== LPC 20:0 ==

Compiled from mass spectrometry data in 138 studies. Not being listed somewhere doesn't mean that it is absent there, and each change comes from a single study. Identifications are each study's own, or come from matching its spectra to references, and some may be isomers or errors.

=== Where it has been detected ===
blood plasma (Homo sapiens): 19 studies
liver (Mus musculus): 12 studies
blood plasma (Mus musculus): 11 studies
blood serum (Homo sapiens): 10 studies
blood serum (Mus musculus): 9 studies
blood plasma (Rattus norvegicus): 5 studies
heart (Mus musculus): 4 studies
cerebral cortex (Mus musculus): 4 studies
blood (Homo sapiens): 3 studies
feces (Mus musculus): 3 studies
kidney (Mus musculus): 3 studies
skeletal muscle (Mus musculus): 3 studies
sciatic nerve (Mus musculus): 3 studies
lung (Mus musculus): 3 studies
Huh-7 Lok cells (Homo sapiens): 2 studies
subcutaneous adipose tissue (Homo sapiens): 2 studies
brain (Mus musculus): 2 studies
ear skin (Mus musculus): 2 studies
basal ganglia (Mus musculus): 2 studies
cerebellum (Mus musculus): 2 studies
hippocampus (Mus musculus): 2 studies
hypothalamus (Mus musculus): 2 studies
medulla (Mus musculus): 2 studies
midbrain (Mus musculus): 2 studies
olfactory bulb (Mus musculus): 2 studies
pons (Mus musculus): 2 studies
thalamus (Mus musculus): 2 studies
lung airways (Mus musculus): 2 studies
cecal contents (Mus musculus): 2 studies
eggs (Aedes albopictus): 1 study
duodenum (Canis lupus familiaris): 1 study
ileum (Canis lupus familiaris): 1 study
skeletal muscle (Danio rerio): 1 study
fruit (Fragaria x ananassa): 1 study
whole body (Haemonchus contortus): 1 study
dried blood spots (Homo sapiens): 1 study
keratinocytes (Homo sapiens): 1 study
melanoma cells (Homo sapiens): 1 study
sputum (Homo sapiens): 1 study
fibroblasts (Homo sapiens): 1 study
GSC 8-11 cells (Homo sapiens): 1 study
pancreatic cyst fluid (Homo sapiens): 1 study
skeletal muscle (Homo sapiens): 1 study
muscle (Homo sapiens): 1 study
K562 cells (Homo sapiens): 1 study
iPSC-derived cardiomyocytes (Homo sapiens): 1 study
visceral adipose tissue (Homo sapiens): 1 study
jejunum lumen (Homo sapiens): 1 study
esophagus (Homo sapiens): 1 study
prostate (Homo sapiens): 1 study
22Rv1 cells (Homo sapiens): 1 study
hepatocytes (Homo sapiens): 1 study
umbilical cord blood plasma (Homo sapiens): 1 study
cord blood plasma (Homo sapiens): 1 study
feces (Homo sapiens): 1 study
bone (Homo sapiens): 1 study
brain organoids (Homo sapiens): 1 study
superior frontal grey matter (Homo sapiens): 1 study
superior frontal white matter (Homo sapiens): 1 study
superior parietal grey matter (Homo sapiens): 1 study
superior parietal white matter (Homo sapiens): 1 study
aortic valve (Homo sapiens): 1 study
MCF-7 cells (Homo sapiens): 1 study
A549 cells (Homo sapiens): 1 study
ARPE-19 cells (Homo sapiens): 1 study
Hep3B cells (Homo sapiens): 1 study
HT-1080 cells (Homo sapiens): 1 study
leaf (Lactuca sativa): 1 study
fruit (Malus domestica): 1 study
adrenal gland (Mus musculus): 1 study
brown adipose tissue (Mus musculus): 1 study
small intestine (Mus musculus): 1 study
white adipose tissue (Mus musculus): 1 study
proximal small intestine (Mus musculus): 1 study
distal small intestine (Mus musculus): 1 study
gastric antrum (Mus musculus): 1 study
gastric corpus (Mus musculus): 1 study
retina (Mus musculus): 1 study
dorsal root ganglion (Mus musculus): 1 study
macrophages (Mus musculus): 1 study
glioblastoma neurospheres (Mus musculus): 1 study
placenta (Mus musculus): 1 study
epididymal adipose tissue (Mus musculus): 1 study
cortical neurons (Mus musculus): 1 study
cecal contents (Mus musculus with Eggerthella lenta): 1 study
large intestine contents (Mus musculus): 1 study
large intestine contents (Mus musculus with Eggerthella lenta): 1 study
small intestine contents (Mus musculus): 1 study
small intestine contents (Mus musculus with Eggerthella lenta): 1 study
blood serum (Mus musculus with Toxoplasma gondii): 1 study
lung (Mus musculus with Mycobacterium tuberculosis): 1 study
spinal cord (Mus musculus): 1 study
inguinal adipose tissue (Mus musculus): 1 study
perigonadal adipose tissue (Mus musculus): 1 study
stomach contents (Mus musculus): 1 study
proximal small intestine contents (Mus musculus): 1 study
mid small intestine contents (Mus musculus): 1 study
distal small intestine contents (Mus musculus): 1 study
heart ventricle (Mus musculus): 1 study
liver tumor (Mus musculus): 1 study
CD4+ T cells (Mus musculus): 1 study
portal vein plasma (Mus musculus): 1 study
bone marrow-derived macrophages (Mus musculus): 1 study
CD8+ T cells (Mus musculus): 1 study
white adipose tissue (Myotis lucifugus): 1 study
leaf (Ocimum basilicum): 1 study
supraspinatus muscle (Rattus norvegicus): 1 study
amniotic fluid (Rattus norvegicus): 1 study
distal colon (Rattus norvegicus): 1 study
colon (Rattus norvegicus): 1 study
intestinal neoplasm (Rattus norvegicus): 1 study
blood serum (Rattus norvegicus): 1 study
hippocampus (Rattus norvegicus): 1 study
gastrocnemius muscle (Rattus norvegicus): 1 study
heart (Rattus norvegicus): 1 study
kidney (Rattus norvegicus): 1 study
lung (Rattus norvegicus): 1 study
liver (Rattus norvegicus): 1 study
brown adipose tissue (Rattus norvegicus): 1 study
white adipose tissue (Rattus norvegicus): 1 study
fruit (Solanum lycopersicum): 1 study
blood plasma (Tamiasciurus hudsonicus): 1 study
cultured cells (Trypanosoma brucei brucei): 1 study

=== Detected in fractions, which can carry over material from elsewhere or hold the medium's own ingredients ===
corpus luteum, lipid droplets (Bos taurus): 1 study
gastric antrum, isolated glands (Mus musculus): 1 study
gastric corpus, isolated glands (Mus musculus): 1 study
heart, mitochondria (Mus musculus): 1 study
skeletal muscle, mitochondria (Mus musculus): 1 study
blood plasma, lipoprotein fractions (Mus musculus): 1 study
kidney cortex, mitochondria (Rattus norvegicus): 1 study

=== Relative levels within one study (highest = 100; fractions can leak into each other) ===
Mus musculus: medulla 100, pons 86, thalamus 62, cerebellum 57, down to cerebral cortex 19

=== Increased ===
pansteatitis vs healthy, in males, in adipose tissue of wild-caught male Mozambique tilapia from Loskop Dam: 10-fold (n=9)
fibrotic vs mildly diseased section, in tricuspid aortic valve tissue from female patients with fibro-calcific aortic valve disease: 4.7-fold (n=6)
calcific vs mildly diseased section, in tricuspid aortic valve tissue from female patients with fibro-calcific aortic valve disease: 6.5-fold (n=6)
calcific vs mildly diseased section, in tricuspid aortic valve tissue from male patients with fibro-calcific aortic valve disease: 2.2-fold (n=8)
calcific vs mildly diseased section, in bicuspid aortic valve tissue from male patients with fibro-calcific aortic valve disease: 3.4-fold (n=4)
whole-body Slc25a45 knockout vs control, both after 72 h at 6 C, in blood serum of mice: 1.8-fold (n=7)
Spade vs wild type at 4 weeks, in ear skin of mice at 4 weeks of age: 1.5-fold (n=3)
Spade vs wild type at 8 weeks, in ear skin of mice at 8 weeks of age: 1.5-fold (n=4)
Spade vs wild type at 10 weeks, in ear skin of mice at 10 weeks of age: 1.9-fold (n=3)
age 24 months vs birth, in feces of infants and young children: 3.5-fold (n=40)
high-cellulose purified diet vs low-fiber purified diet, both with anti-PD-1, in feces of female C57BL/6J mice bearing subcutaneous tumors: 3.7-fold (n=6)
infarct region 3 h after ischemia/reperfusion vs sham control, in left ventricle heart tissue of mice: 2.2-fold (n=6)
infarct region 24 h after ischemia/reperfusion vs sham control, in left ventricle heart tissue of mice: 2.5-fold (n=6)
infarct region 7 days after ischemia/reperfusion vs sham control, in left ventricle heart tissue of mice: 1.5-fold (n=6)
romidepsin vs untreated, in human Huh7 hepatocellular carcinoma cells: 2.2-fold (n=4)
cabozantinib vs untreated, in human Huh7 hepatocellular carcinoma cells: 2.7-fold (n=4)
romidepsin plus cabozantinib vs untreated, in human Huh7 hepatocellular carcinoma cells: 4.3-fold (n=4)
acute 5% CCl4 vs olive oil control, in liver of adult male mice: 1.9-fold (n=6)
8 weeks of endurance training vs sedentary control, in white adipose tissue of adult male F344 rats: 2.2-fold (n=5)

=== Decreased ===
db/db diabetic vs db/m control, in blood plasma of mice: 5.8-fold (n=5)
delivery vs first trimester, in maternal blood plasma from pregnant women: 2-fold (n=56)
delivery vs first trimester, in plasma of pregnant women: 2-fold (n=44)
trans vs cis unsaturated high-fat diet, in blood plasma of Ldlr-/- mice fed a high-fat diet enriched in trans unsaturated fatty acids vs blood plasma of Ldlr-/- mice fed a high-fat diet enriched in cis unsaturated fatty acids: 2.5-fold (n=10)
alkylglycerol diet vs standard chow, in non-transgenic mice, in blood plasma of 26-week-old female mice: 1.8-fold (n=11)
streptozotocin-induced diabetes (16 weeks) vs non-diabetic vehicle, in blood plasma of adult male FVB/NJ mice: 3.3-fold (n=6)
diabetes vs non-diabetic controls, in serum from older men: 1.8-fold (n=5)
high-fat diet vs chow diet, both with plain water, in serum of adult male C57BL/6 mice: 1.6-fold (n=11)
Toxoplasma gondii infection (7 weeks) vs uninfected, in serum of adult male C57BL/6 mice: 2.2-fold (n=8)
Toxoplasma gondii infection (9 weeks) vs uninfected, in serum of adult male C57BL/6 mice: 2.2-fold (n=8)
LPS plus IFNγ vs untreated, in bone marrow-derived macrophages from mice: 4-fold (n=4)
Cre-positive (Myrf loss) vs Cre-negative, 18 weeks after tamoxifen, in brain of Plp1-iCKO-Myrf mice: 3.7-fold (n=6)
Th17 conditions vs no added cytokines, wild type, in in vitro differentiated CD4+ T cells from wild-type C57BL/6 mice: 1.9-fold (n=3)
MMV688796 (0.5 µM, 5 h) vs DMSO, in cultured bloodstream-form Trypanosoma brucei brucei strain 427 cells: 1.9-fold (n=3)
MMV688797 (0.5 µM, 5 h) vs DMSO, in cultured bloodstream-form Trypanosoma brucei brucei strain 427 cells: 1.8-fold (n=4)
MMV688958 (0.5 µM, 5 h) vs DMSO, in cultured bloodstream-form Trypanosoma brucei brucei strain 427 cells: 1.7-fold (n=4)
high fat diet vs control diet, in CHCHD10 S55L heterozygous mice, in heart of 75-day-old mice: 2.1-fold (n=8)
alkylglycerol diet vs standard chow, in non-transgenic mice, in ventricles of 26-week-old male mice: 2-fold (n=7)
oleic acid (24 h) vs basal medium, in wild-type PNPLA3 cells, in human Hep3B cells expressing wild-type PNPLA3: 1.7-fold (n=12)
oleic acid (24 h) vs basal medium, in PNPLA3(I148M) cells, in human Hep3B cells expressing PNPLA3(I148M): 1.9-fold (n=12)
1000 nM methotrexate (24 h) vs vehicle, in human K562 cells: 2.9-fold (n=10)
chronic 10% CCl4 vs olive oil control, in liver of adult male mice: 3.5-fold (n=6)
trans-fatty-acid vs cis-fatty-acid high-fat diet, in liver of Ldlr-/- mice: 3-fold (n=10)
12 weeks after Mycobacterium tuberculosis infection vs uninfected, in lung of adult female BALB/c mice: 1.6-fold (n=5)
Babesia divergens infection vs uninfected, in human A+ erythrocyte cultures (pellets): 9.3-fold (n=4)
Cre-positive (Myrf loss) vs Cre-negative, 12 weeks after tamoxifen, in spinal cord of Plp1-iCKO-Myrf mice: 2.1-fold (n=5)
Cre-positive (Myrf loss) vs Cre-negative, 18 weeks after tamoxifen, in spinal cord of Plp1-iCKO-Myrf mice: 2.8-fold (n=8)
obese vs lean, subcutaneous depot, in subcutaneous white adipose tissue pools from humans: 4.3-fold (n=3)
FTD with GRN mutation vs controls, in postmortem superior frontal white matter of human brain: 2.9-fold (n=6)

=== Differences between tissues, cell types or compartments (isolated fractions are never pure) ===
cerebellum vs cerebral cortex, in brain regions of 92-week-old wild-type C57BL/6N mice: 2.4-fold higher (n=16)
gastric corpus vs gastric antrum, in Mus musculus: 1.5-fold higher (n=6)
olfactory bulb vs cerebral cortex, in brain regions of 92-week-old wild-type C57BL/6N mice: 1.9-fold higher (n=15)